BCAT2, Branched-chain-amino-acid aminotransferase in Chlorocebus sabaeus

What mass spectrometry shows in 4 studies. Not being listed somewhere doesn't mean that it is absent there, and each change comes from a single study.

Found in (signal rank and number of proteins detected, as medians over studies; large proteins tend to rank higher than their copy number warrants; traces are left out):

Vero E6 cells (Chlorocebus sabaeus with Severe acute respiratory syndrome coronavirus 2); no. 1100 of 4400 (3 studies, 870 to 3200)
COS-7 cells; no. 1700 of 7900 (1 study)
Vero E6 cells; no. 3000 of 5100 (2 studies, 2700 to 3300)